**CAMK1D, Calcium/calmodulin dependent protein kinase ID in Macaca fascicularis**

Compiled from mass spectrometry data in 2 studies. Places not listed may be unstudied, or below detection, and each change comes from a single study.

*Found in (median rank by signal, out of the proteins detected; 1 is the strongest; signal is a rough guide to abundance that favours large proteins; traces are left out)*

cerebral cortex  #1000 of 5300 (1 study)
spinal cord  #1200 of 5200 (1 study)

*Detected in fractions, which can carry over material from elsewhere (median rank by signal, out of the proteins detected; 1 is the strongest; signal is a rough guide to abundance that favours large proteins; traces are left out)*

cerebral cortex, synaptosomes  #1600 of 7900 (1 study)